**Escherichia coli ycgM, Oxaloacetate tautomerase YcgM**

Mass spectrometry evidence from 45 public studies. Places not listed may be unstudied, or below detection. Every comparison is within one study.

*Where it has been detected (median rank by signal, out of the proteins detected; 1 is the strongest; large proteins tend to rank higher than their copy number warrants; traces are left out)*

- biofilm: #960 of 2100 (2 studies, 890 to 1000)
- cultured cells: #920 of 1800 (39 studies, middle half 740 to 1100)
- cultured cells (Escherichia coli with Piromyces finnis): #940 of 1600 (1 study)
- cultured cells (Escherichia coli with Escherichia phage hildybeyeler): #1200 of 2400 (1 study)
- cultured cells (Escherichia coli with Escherichia virus T7): #1800 of 2700 (1 study)

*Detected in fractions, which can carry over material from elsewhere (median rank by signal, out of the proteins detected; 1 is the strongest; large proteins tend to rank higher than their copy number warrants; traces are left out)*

- cultured cells, insoluble fraction: #270 of 2200 (1 study)
- cultured cells, soluble fraction: #360 of 2100 (1 study)

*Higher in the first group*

- dnaKJ and lon deletion vs wild type, in Escherichia coli MG1655 cells grown in LB: 1.7× (n=2)
- Resc4 expression vs natural metC expression, in soluble fraction of E. coli delta metC cells grown in minimal medium to stationary phase: 2.3× (n=3)

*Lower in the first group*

- hfq deletion vs wild type, in Escherichia coli K-12 MG1655 cells grown in Gutnick minimal medium and nitrogen-starved for 24 h: 1.5× (n=3)
- corramycin (0.125x MIC) vs DMSO, in Escherichia coli ATCC 25922 cells grown in LB to early stationary phase: 1.6× (n=4)
- glucose plus casamino acids vs glucose only, argR deletion, in Escherichia coli BW25113 cells grown in M9 minimal medium: quantified only in argR glucose (n=3)
- glucose plus casamino acids vs glucose only, strain LY177, in Escherichia coli cells grown in M9 minimal medium: 3.6× (n=3)